**Homo sapiens MROH8 Protein MROH8**

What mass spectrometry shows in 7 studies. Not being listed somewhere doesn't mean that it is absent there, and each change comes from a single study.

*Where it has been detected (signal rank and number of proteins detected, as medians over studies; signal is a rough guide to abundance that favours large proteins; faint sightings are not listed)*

  hCMEC/D3 cells	no. 370 of 3200 (1 study)
  RPTEC/TERT1 cells	no. 1600 of 4000 (1 study)
  sperm	no. 2800 of 5000 (3 studies, 2400 to 3100)
  HEK293 cells	no. 5400 of 8200 (1 study)

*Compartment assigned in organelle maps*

  nucleus	NCI-H1568 cells